Integrin alpha-L (ITGAL) in Homo sapiens [P20701]

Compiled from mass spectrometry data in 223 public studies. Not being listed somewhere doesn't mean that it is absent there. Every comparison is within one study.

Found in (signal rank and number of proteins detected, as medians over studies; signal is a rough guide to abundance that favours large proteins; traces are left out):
CD8+ T cell clones: #97 of 2800 (1 study)
EOL-1 cells: #220 of 5900 (1 study)
MM6 cells: #280 of 5900 (1 study)
KG-1a cells: #300 of 6000 (1 study)
ML-2 cells: #310 of 5800 (1 study)
CD4+ CAR-T cells: #310 of 5100 (1 study)
OCI-AML2 cells: #340 of 5200 (2 studies, 260 to 420)
Mono-Mac-6 cells: #380 of 6000 (1 study)
MV4-11 cells: #400 of 6300 (6 studies, 7 to 520)
OCI-AML5 cells: #420 of 5900 (1 study)
THP-1 macrophages (Homo sapiens with Vaccinia virus): #460 of 7200 (1 study)
CD8+ CAR-T cells: #430 of 6400 (1 study)
HSB-2 cells: #350 of 3300 (1 study)
SKM-1 cells: #540 of 6000 (1 study)
ALL-SIL cells: #420 of 3300 (1 study)
CD4+CCR6+ T cells: #520 of 5000 (1 study)
PL-21 cells: #590 of 5700 (1 study)
KG-1 cells: #670 of 6000 (1 study)
CD4+ T cells: #640 of 5200 (4 studies, 390 to 980)
MUTZ-3 cells: #580 of 4200 (1 study)
SIG-M5 cells: #680 of 5800 (1 study)
umbilical cord blood: #450 of 2200 (1 study)
peripheral blood mononuclear cells: #760 of 5900 (5 studies, 240 to 1800)
MOLM-13 cells: #690 of 4800 (4 studies, 150 to 1600)
pelvis bone marrow: #740 of 5500 (1 study)
CD3+ T cells: #570 of 3100 (1 study)
KBM-7 cells: #910 of 7500 (1 study)
pleura: #820 of 5500 (1 study)
peripheral blood leukemia cells: #820 of 5600 (3 studies, 810 to 910)
peripheral blood AML blasts: #820 of 5500 (1 study)
TEX cells: #930 of 6800 (1 study)
memory T cells: #840 of 5500 (1 study)
CD8+ T cells: #560 of 2400 (4 studies, 330 to 580)
T cells: #720 of 3900 (6 studies, 260 to 1600)
conventional CD4+ T cells: #640 of 3000 (1 study)
intermediate monocytes: #750 of 4100 (1 study)
SD-1 cells: #890 of 5700 (1 study)
monocytes: #670 of 2900 (4 studies, 530 to 1000)
bone marrow: #800 of 3800 (2 studies, 430 to 1200)
blood neutrophils: #760 of 3500 (10 studies, middle half 690 to 1000)
THP-1 macrophages: #900 of 4800 (8 studies, middle half 560 to 1100)
regulatory T cells: #730 of 3100 (1 study)
activated CD4+ T cells: #780 of 3400 (1 study)
naive T cells: #1000 of 5400 (1 study)
monocytes (Homo sapiens with Zika virus): #740 of 2800 (1 study)
JJN-3 cells: #1300 of 8400 (1 study)
spleen: #820 of 3200 (1 study)
AML blasts: #1100 of 5800 (2 studies, 760 to 1500)
circulating osteoprogenitor cells: #800 of 2900 (1 study)
iPSC-derived microglia: #1100 of 4800 (4 studies, 760 to 1800)
macrophages: #930 of 3600 (2 studies, 530 to 1300)
PEER cells: #930 of 3400 (1 study)
THP-1 cells: #1100 of 4600 (18 studies, middle half 650 to 2100)
monocyte-derived macrophages: #1000 of 3900 (10 studies, middle half 950 to 1500)
tonsil: #1200 of 5000 (1 study)
thymus: #930 of 3100 (1 study)
U1 cells (Homo sapiens with Human immunodeficiency virus 1): #1400 of 6400 (1 study)
OCI-Ly1 cells: #1600 of 7900 (1 study)
induced regulatory T cells: #1100 of 3500 (1 study)
HL-60 cells: #1400 of 5700 (3 studies, 1100 to 2500)
neutrophils: #1000 of 2900 (5 studies, 670 to 1600)
ME-1 cells: #1400 of 5800 (1 study)
vertebra bone marrow: #1400 of 5400 (1 study)
OCI-AML3 cells: #1300 of 4300 (3 studies, 190 to 1800)
acute myeloid leukemia cells: #1300 of 4300 (1 study)
head and neck squamous cell carcinoma tumor: #2000 of 9200 (1 study)
microglia: #1800 of 7200 (1 study)
AML cells: #1700 of 5800 (4 studies, 460 to 3700)
NCI-H292 cells: #1700 of 6000 (1 study)
bronchoalveolar lavage fluid: #1300 of 3200 (2 studies, 1100 to 1400)
CD34+ hematopoietic stem/progenitor cells: #1900 of 7000 (1 study)
3D bone model: #1300 of 3300 (1 study)
saliva (microbial community with Homo sapiens): #880 of 1400 (1 study)
B cells: #1600 of 4900 (2 studies, 1400 to 1900)
SEM cells: #2100 of 8100 (1 study)
SeAx cells: #1400 of 3500 (1 study)
KARPAS-45 cells: #1400 of 3400 (1 study)
meninges: #1400 of 3100 (1 study)
carotid atherosclerotic plaque: #1700 of 4400 (1 study)
Ramos cells: #2200 of 6600 (3 studies, 2000 to 2900)
melanoma: #2200 of 6100 (2 studies, 1000 to 3300)
MOLT-16 cells: #1600 of 3400 (1 study)
sputum: #1400 of 2600 (1 study)
leukemic stem/progenitor cells: #2600 of 7800 (1 study)
low-density neutrophils: #1700 of 3200 (1 study)
nasal mucosa: #1900 of 4000 (1 study)
skull bone marrow: #2000 of 4300 (1 study)
breast tumor: #2100 of 4800 (2 studies, 1500 to 2800)
bile duct: #2100 of 4600 (1 study)
skull: #2000 of 4200 (2 studies, 850 to 3100)
mobilized peripheral blood CD34+ cells: #2800 of 8300 (1 study)
PLB-985 cells: #2400 of 5900 (1 study)
THP-1 cells (Homo sapiens with Semliki Forest virus): #2200 of 4900 (1 study)
monocyte-derived mature dendritic cells: #2000 of 3900 (1 study)
colon: #2200 of 4800 (1 study)
lung tumor: #2700 of 6600 (3 studies, 2500 to 4200)
lung: #3200 of 8800 (3 studies, 2900 to 3700)
mature monocyte-derived dendritic cells (Homo sapiens with human herpesvirus 2): #2100 of 3800 (1 study)
SET-2 cells: #2600 of 5900 (1 study)
U937 cells: #2500 of 5400 (4 studies, 590 to 3300)
NCI-H929 cells: #3200 of 8500 (1 study)
MOLT-4 cells: #2600 of 5600 (2 studies, 2300 to 2900)
Jurkat cells: #2900 of 6500 (13 studies, middle half 2200 to 3400)
monocyte-derived mature dendritic cells (Homo sapiens with Human alphaherpesvirus 2): #2200 of 3900 (1 study)
CD34+ bone marrow cells: #2300 of 4100 (1 study)
HMy2.C1R cells: #3200 of 7700 (1 study)
pancreatic tumor: #3300 of 8200 (2 studies, 2200 to 4400)
iPSC-derived macrophages: #2500 of 4500 (4 studies, 680 to 3600)
bone marrow plasma cells: #2900 of 5900 (1 study)
MM.1S cells: #2900 of 5900 (5 studies, 220 to 4300)
blood: #2300 of 3400 (1 study)
mature monocyte-derived dendritic cells: #2500 of 3800 (1 study)
monocyte-derived mature dendritic cells (Homo sapiens with Human alphaherpesvirus 1): #2500 of 3900 (1 study)
Burkitt lymphoma tumor: #2800 of 4900 (1 study)
craniopharyngioma: #3000 of 5300 (1 study)
vertebra: #3200 of 5700 (1 study)
liver: #3600 of 7000 (3 studies, 2000 to 4800)
liver metastasis: #3700 of 7000 (1 study)
thoracic aorta: #3800 of 6800 (1 study)
T2 cells: #3200 of 4700 (1 study)
pelvis: #3400 of 5400 (1 study)
metastatic pancreatic ductal adenocarcinoma tumor: #3900 of 7000 (1 study)
lymphoma cell lines: #4700 of 9100 (1 study)
LP-1 cells: #4500 of 8100 (1 study)
colorectal tumor: #5200 of 10000 (1 study)
cultured cancer cells: #4700 of 8300 (1 study)
mesenchymal stem cells: #5100 of 7500 (1 study)

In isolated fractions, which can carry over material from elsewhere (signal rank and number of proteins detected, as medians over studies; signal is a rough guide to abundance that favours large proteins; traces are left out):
monocytes, cell surface: #7 of 500 (1 study)
CD4+ T cells, cell surface: #7 of 420 (1 study)
natural killer cells, extracellular vesicles: #11 of 700 (1 study)
SEM cells, cell surface: #21 of 2400 (1 study)
MOLM-14 cells, extracellular vesicles: #23 of 2800 (1 study)
BV-173 cells, cell surface: #24 of 2500 (1 study)
KOPN-8 cells, cell surface: #24 of 2100 (1 study)
B cells, cell surface: #11 of 380 (1 study)
CD14+ monocytes, cell surface: #13 of 500 (1 study)
THP-1 cells, cell surface: #14 of 540 (1 study)
B cells, cell surface (Homo sapiens with Human gammaherpesvirus 4): #13 of 410 (1 study)
EBV B lymphoblastoid cells, cell surface: #46 of 2700 (1 study)
regulatory T cells, extracellular vesicles: #27 of 840 (1 study)
primary NK cells, extracellular vesicles: #47 of 1700 (1 study)
MOLM-13 cells, mitochondria: #53 of 2100 (1 study)
CD4+ T cells, extracellular vesicles: #49 of 1000 (1 study)
CD8+ T cells, extracellular vesicles: #40 of 580 (1 study)
PLB-985 cells, extracellular vesicles (Homo sapiens with Aspergillus fumigatus): #86 of 1500 (1 study)
PLB-985 cells, extracellular vesicles: #92 of 1500 (1 study)
TOM-1 cells, cell surface: #120 of 2300 (1 study)
MDS-L cells, nucleus: #180 of 2400 (1 study)
ARH-77 cells, cell surface: #200 of 2500 (1 study)
KG-1a cells, SMA-resistant membranes: #230 of 2700 (1 study)
B-ALL cell lines, cell surface: #130 of 750 (1 study)
BEL-1 cells, cell surface: #250 of 2300 (1 study)
plasma cells, cell surface: #340 of 3500 (1 study)
appendix, lysosome-enriched fraction: #350 of 2100 (1 study)
A3.01 cells, extracellular vesicles: #230 of 770 (1 study)
Jurkat cells, extracellular vesicles: #600 of 3600 (1 study)
ascites, extracellular vesicles: #730 of 2900 (1 study)
metastatic melanoma tissue, extracellular vesicles: #1500 of 6000 (1 study)

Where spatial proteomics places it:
plasma membrane: THP-1 cells

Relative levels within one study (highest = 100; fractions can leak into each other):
haematopoietic and lymphoid cancer cell lines 100, biliary tract cancer cell lines 14, bone cancer cell lines 14, esophagus cancer cell lines 12, down to thyroid cancer cells 5
Kupffer cells 100
SEM cells cell surface 100, KOPN-8 cells cell surface 51, BV-173 cells cell surface 40, EBV B lymphoblastoid cells cell surface 36, down to REH cells cell surface 1
MOLM-13 cells 100, MV4-11 cells 79, MM1 cells 72, EOL-1 cells 69, down to HEL92.1.7 cells 1
TALL-104 cells 100, ALL-SIL cells 69, CCRF-HSB-2 cells 66, BE-13 cells 45, down to 697 cells 5
stromal vascular fraction 100
fractions of blood plasma: depleted of abundant proteins 100, extracellular vesicles 94

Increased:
human acute myeloid leukaemia cells; TGS1 knockdown vs control shRNA: 1.8-fold (n=3)
large extracellular vesicles isolated from blood plasma of healthy adults; 7 days storage vs immediate processing, citrate tube: 8.9-fold (n=3)
serum of patients undergoing elective major surgery; first postoperative day vs before surgery: 1.5-fold (n=20)
primary chronic lymphocytic leukemia B cells from peripheral blood of patients, cultured ex vivo; 96 h after BCR stimulation vs before stimulation: 11-fold (n=6)
microdissected parenchymal regions of pancreas from pancreatic ductal adenocarcinoma patients; neoplastic parenchyma vs histologically healthy acinar parenchyma: 21-fold (n=9)
CD34-positive hematopoietic stem cells from mobilized peripheral blood of healthy donors, expanded in vitro; 14 days on 2D polystyrene vs day 0: 2.7-fold (n=4)
CD34-positive hematopoietic stem cells from mobilized peripheral blood of healthy donors, expanded in vitro; 14 days on 3D PDMS scaffolds vs day 0: 2.5-fold (n=4)
human HL-60 clone 15 cells; sodium butyrate plus IL-5 (5 days) vs undifferentiated: 1.6-fold (n=4)
intestinal biopsies (ileum or colon) from newly diagnosed, treatment-naive patients and healthy controls; Crohn's disease vs healthy control: 1.6-fold (n=67)
macrophages differentiated from human induced pluripotent stem cells; IFNγ plus LPS vs IL-4 (48 h): 1.6-fold (n=3)
formalin-fixed paraffin-embedded liver tissue from patients with hepatocellular carcinoma; lymphocyte-rich hepatocellular carcinoma vs adjacent normal tissue: 5.6-fold (n=13)
liver tissue of adults; autoimmune hepatitis vs metabolic dysfunction-associated steatotic liver disease: 1.7-fold (n=15)
mitochondria isolated from COX4I1-knockout human MOLM-13 leukemia cells; wild-type COX4I1 cDNA vs empty vector: 1.6-fold (n=3)
surface proteins of human monocyte-derived macrophages differentiated in culture from CD14+ blood monocytes; interferon gamma (M1 polarisation) vs M-CSF-only control: 1.5-fold (n=2)
in vitro polarized macrophages derived from blood monocytes of healthy donors; M1 polarization (LPS + IFN-gamma) vs M2 polarization (IL-4 + IL-13): 1.6-fold (n=3)
human SEM B-cell acute lymphoblastic leukemia cells carrying an auxin-inducible degron on CTCF; CTCF degradation by IAA (48 h) vs untreated: 1.5-fold (n=3)
sonicate fluid from arthroplasty components removed at revision surgery from people; periprosthetic joint infection vs non-infectious arthroplasty failure: 2.4-fold (n=24)
PMA-differentiated human THP-1 macrophages; MVA infection (12 h) vs mock-infected (12 h): 1.7-fold (n=2)
PMA-differentiated human THP-1 macrophages; MVA infection with cytosine arabinoside (12 h) vs mock-infected (12 h): 1.6-fold (n=2)
PMA-differentiated human THP-1 macrophages vs human THP-1 cells; PMA-differentiated M0 macrophages vs undifferentiated THP-1 monocytes: 2-fold (n=3)
human U1 promonocytic cells latently infected with HIV-1; prostratin vs untreated: 1.7-fold (n=3)
human U1 promonocytic cells latently infected with HIV-1; DON vs untreated: 1.6-fold (n=3)
human U1 promonocytic cells latently infected with HIV-1; DON plus prostratin vs untreated: 1.5-fold (n=3)
human U937 promonocytic cells; DON vs untreated: 1.3-fold (n=3)

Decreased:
extracellular vesicles isolated from human amniotic fluid; term vs second trimester gestation: quantified only in Second trimester (n=6)
primary B cells isolated from human peripheral blood and cultured; EBV infection (2 days) vs uninfected: 1.5-fold (n=3)
primary B cells isolated from human peripheral blood and cultured; EBV infection (4 days) vs uninfected: 1.4-fold (n=3)
primary B cells isolated from human peripheral blood and cultured; EBV infection (7 days) vs uninfected: 1.6-fold (n=3)
primary B cells isolated from human peripheral blood and cultured; EBV infection (14 days) vs uninfected: 1.6-fold (n=3)
fresh-frozen tumour tissue from patients with liver or bile duct cancers; hepatocellular carcinoma vs intrahepatic cholangiocarcinoma on normal liver: 6.9-fold (n=6)
monocyte-derived myeloid cells from healthy human blood donors vs monocytes from healthy human blood donors; M2 macrophages vs monocytes: 2.1-fold (n=3)
human macrophages cultured on type I collagen; M2a vs M1 polarization, both in 2D culture: 6.1-fold (n=2)
human macrophages cultured on type I collagen; M2a vs M1 polarization, both in 3D collagen gel: 5.8-fold (n=2)
human MM.1S multiple myeloma cells; pomalidomide (24 h) vs DMSO: 1.4-fold (n=2)
primary human monocyte-derived macrophages differentiated in vitro from blood CD14+ monocytes; M2a (M-CSF, then IL-4 and IL-13) vs M1 (GM-CSF, then LPS and IFN-γ): 5.4-fold (n=4)
primary human monocyte-derived macrophages differentiated in vitro from blood CD14+ monocytes; M2c (M-CSF, then IL-10) vs M1 (GM-CSF, then LPS and IFN-γ): 3.7-fold (n=4)
human RC-K8 lymphoma cell clones; ZNF217 knockout vs wild type: 2.7-fold (n=4)
in vitro stimulated primary human T cells; chronic vs acute stimulation at day 6: 3.1-fold (n=3)
in vitro stimulated primary human T cells; chronic vs acute stimulation at day 8: 3-fold (n=3)
human THP-1 cells; DYRK1A inhibitor SM13797 (24 h) vs DMSO: 1.3-fold (n=3)
PMA-differentiated human THP-1 macrophages; M2-like polarization (IL-4 + IL-13) vs M0 macrophages: 1.9-fold (n=3)

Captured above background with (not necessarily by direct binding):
anti-galectin-9 immunoprecipitates from human monocyte-derived dendritic cells vs anti-IgG isotype control immunoprecipitates from human monocyte-derived dendritic cells; galectin-9 IP vs isotype IgG IP: quantified only in Gal9 IP (n=3)
XO44 probe pull-downs from human MV4-11 cells; 1 µM XO44 probe vs no probe (DMSO only): 3.1-fold (n=2)
KMT2A-rearranged B-cell precursor acute lymphoblastic leukemia patient-derived xenograft cells isolated from spleens of NSG mice; surface biotinylation pull-down vs non-biotinylated control: quantified only in Biotinylated (n=11)

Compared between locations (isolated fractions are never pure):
extracellular vesicles isolated by density gradient from postmortem brain tissue of individuals with Alzheimer's disease; density fraction 4 (endo-lysosomal-enriched EVs) vs fraction 1 (plasma membrane-enriched EVs): 1.7-fold lower (n=8)
extracellular vesicles isolated by density gradient from postmortem brain tissue of individuals with Alzheimer's disease; density fraction 8 vs fraction 1: quantified only in Fraction 1 (n=5)
Homo sapiens CD4+ T cells; membrane/organelle fraction vs cytosol, resting cells: 3.1-fold higher (n=3)
Homo sapiens; CD8+ T cells vs B cells: quantified only in CD8 T cells (n=4)
Homo sapiens cell surface; RS4;11 B-ALL cells vs EBV B lymphoblastoid cells: 560-fold lower (n=3)
Homo sapiens; whole adipose tissue vs stromal vascular fraction: quantified only in Stromal vascular fraction (n=7)

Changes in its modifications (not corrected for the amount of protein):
S1145 phosphorylation (P20701): CMAS knockout THP-1 macrophages stimulated with LPS; lipid-tethered Siglec-9 glycopolypeptide vs vehicle, both with LPS for 5 min: 1.5-fold higher (n=3)